tollip Toll-interacting protein in Danio rerio

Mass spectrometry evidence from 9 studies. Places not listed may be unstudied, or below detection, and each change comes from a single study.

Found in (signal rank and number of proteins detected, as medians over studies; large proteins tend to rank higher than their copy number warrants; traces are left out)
brain: #310 of 800 (1 study)
liver: #1500 of 5200 (1 study)
PAC2 cells: #2000 of 6400 (1 study)
eye: #1300 of 2700 (1 study)
endothelial cells: #1200 of 2000 (1 study)
embryo: #2400 of 7700 (1 study)
ventricle: #2200 of 5000 (1 study)
atrium: #2500 of 5300 (1 study)
sperm: #2600 of 4700 (1 study)
larval trunk: #3600 of 6800 (1 study)

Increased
zebrafish PAC2 embryonic cell line cultured cells | day 28 (late stationary phase) vs day 4 (early exponential phase) | 1.7-fold (n=3)